## ttll-12, Tubulin--tyrosine ligase-like protein 12, Caenorhabditis elegans

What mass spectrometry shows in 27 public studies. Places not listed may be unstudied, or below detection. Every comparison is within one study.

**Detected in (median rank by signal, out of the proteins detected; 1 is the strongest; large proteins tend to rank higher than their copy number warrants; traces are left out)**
adult worm	rank 450 of 2100 (1 study)
whole animal	rank 950 of 4700 (4 studies, 350 to 1800)
embryo	rank 700 of 1900 (1 study)
L4 larva	rank 1600 of 6000 (1 study)
whole body	rank 1500 of 5100 (7 studies, 600 to 2700)
whole organism	rank 1600 of 4100 (6 studies, 1400 to 1800)
larva	rank 1400 of 3300 (1 study)
dauer larva	rank 1400 of 3100 (1 study)
young adult	rank 1900 of 5200 (2 studies, 1600 to 2200)
gonad	rank 1500 of 2500 (1 study)
gravid adult	rank 2100 of 3400 (1 study)

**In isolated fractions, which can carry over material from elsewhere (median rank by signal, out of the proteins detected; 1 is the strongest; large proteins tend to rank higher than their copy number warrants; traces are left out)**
whole animal, insoluble fraction	rank 960 of 3900 (1 study)

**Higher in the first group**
insoluble fraction of lysate from non-synchronized hsp-17 deletion Caenorhabditis elegans heated at 37 °C; added Sip1 vs no added chaperone: 5.3x (n=4)

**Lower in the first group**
soluble fraction of lysate from non-synchronized hsp-17 deletion Caenorhabditis elegans heated at 37 °C; added Sip1 vs no added chaperone: 1.9x (n=4)

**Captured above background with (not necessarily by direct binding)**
antiserum co-immunoprecipitations from lysate of mixed-stage Caenorhabditis elegans worms; Sip1 pull-down vs pre-immune serum control, at 37 °C: 4.1x (n=3)
antiserum co-immunoprecipitations from lysate of mixed-stage Caenorhabditis elegans worms; Hsp16.2 pull-down vs pre-immune serum control, at 37 °C: 5.2x (n=3)
anti-GFP immunoprecipitates from Caenorhabditis elegans animals; ENDU-2::EGFP pull-down vs control pull-down: 4.2x (n=2)

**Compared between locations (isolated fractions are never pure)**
Caenorhabditis elegans; gonad vs intestine, tissue pooled from five worms: 4.1x higher (n=4)